== Canis lupus Phosphatidylinositol transfer protein alpha (PITPNA) ==

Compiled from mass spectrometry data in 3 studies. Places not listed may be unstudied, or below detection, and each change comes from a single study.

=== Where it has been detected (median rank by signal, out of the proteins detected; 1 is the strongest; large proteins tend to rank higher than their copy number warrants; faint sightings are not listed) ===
* endothelial colony-forming cells — #2100 of 7200 (1 study)
* mammary tumor — #1400 of 2000 (1 study)

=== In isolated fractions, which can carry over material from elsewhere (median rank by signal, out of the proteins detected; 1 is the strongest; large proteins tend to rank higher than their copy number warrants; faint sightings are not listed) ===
* distal colon, mucus — #750 of 3600 (1 study)
* cecum, mucus — #710 of 2700 (1 study)
* jejunum, mucus — #850 of 3500 (1 study)
* proximal colon, mucus — #840 of 3200 (1 study)
* ileum, mucus — #900 of 3100 (1 study)